**Exported protein (BP1358), Bordetella pertussis [Q7VYI0]**

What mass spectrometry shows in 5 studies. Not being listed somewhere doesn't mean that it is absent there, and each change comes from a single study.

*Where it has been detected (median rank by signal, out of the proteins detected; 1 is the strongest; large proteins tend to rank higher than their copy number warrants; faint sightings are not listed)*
cultured cells  no. 810 of 1500 (3 studies, 720 to 1300)

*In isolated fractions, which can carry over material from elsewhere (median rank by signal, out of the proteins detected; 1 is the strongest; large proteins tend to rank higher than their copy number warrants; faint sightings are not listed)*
cultured cells, culture medium  no. 170 of 710 (1 study)

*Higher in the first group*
hfq deletion vs wild type, both in iron-replete medium — Bordetella pertussis Tohama I cultured in Steiner-Scholte medium — 10-fold (n=4)
hfq deletion vs wild type, both in iron-depleted medium — Bordetella pertussis Tohama I cultured in Steiner-Scholte medium — 59-fold (n=4)
JN1 rplN 5'-UTR mutant vs wild type — Bordetella pertussis Tohama I bacterial cells grown in Stainer-Scholte medium — 2-fold (n=3)
JN1 rplN 5'-UTR mutant vs wild type — TCA-precipitated culture supernatant of Bordetella pertussis Tohama I grown in Stainer-Scholte medium — 2.2-fold (n=3)
50 mM MgSO4 modulating conditions vs non-modulating conditions, in wild type — Bordetella pertussis Tohama I cells grown in Stainer-Scholte medium — 1.8-fold (n=5)

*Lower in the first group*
iron-depleted vs iron-replete medium, wild type — Bordetella pertussis Tohama I cultured in Steiner-Scholte medium — 12-fold (n=4)
iron-depleted vs iron-replete medium, hfq mutant — Bordetella pertussis Tohama I cultured in Steiner-Scholte medium — 2.2-fold (n=4)
18 h 45 min vs 12 h of batch culture — Bordetella pertussis Tohama I cells from batch bioreactor cultures in chemically defined Stainer-Scholte-derived medium — 2.2-fold (n=3)